Protein hcp1 (hcp1) in Pseudomonas aeruginosa

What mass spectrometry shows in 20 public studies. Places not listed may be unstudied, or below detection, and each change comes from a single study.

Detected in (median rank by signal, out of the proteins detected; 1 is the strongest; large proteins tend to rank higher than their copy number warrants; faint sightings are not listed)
- cultured cells (Pseudomonas aeruginosa with Pseudomonas phage phiKZ) — no. 170 of 3000 (2 studies, 120 to 220)
- intracellular in epithelial cells (Pseudomonas aeruginosa with Homo sapiens) — no. 250 of 4200 (1 study)
- cultured cells — no. 240 of 2300 (12 studies, middle half 180 to 320)
- cultured cells (Pseudomonas aeruginosa with Pseudomonas phage WCHPA-P1) — no. 420 of 3400 (1 study)

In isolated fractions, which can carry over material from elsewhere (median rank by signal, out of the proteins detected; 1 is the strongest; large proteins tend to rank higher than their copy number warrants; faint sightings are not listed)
- cultured cells, membranes — no. 120 of 3600 (1 study)
- cultured cells, extracellular vesicles — no. 220 of 1500 (2 studies, 140 to 300)
- cultured cells, soluble fraction — no. 270 of 2200 (1 study)

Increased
- carbenicillin (4 h) vs untreated 4 h control — Pseudomonas aeruginosa clinical isolate LESB58 grown in cation-adjusted Mueller-Hinton broth — 2.6x (n=4)
- carbenicillin (4 h) vs untreated 4 h control — Pseudomonas aeruginosa clinical isolate LESlike1 grown in cation-adjusted Mueller-Hinton broth — 9.8x (n=4)
- oxaborole-resistant mutant 10 vs wild type — Pseudomonas aeruginosa cultured in LB medium to early stationary phase — 1.7x (n=4)
- oxaborole-resistant mutant 11 vs wild type — Pseudomonas aeruginosa cultured in LB medium to early stationary phase — 1.5x (n=4)

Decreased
- analog C01 vs 3O-C12-HSL — extracellular proteins from Pseudomonas aeruginosa PA14 cultures in minimal medium — quantified only in 3O-C12-HSL (n=6)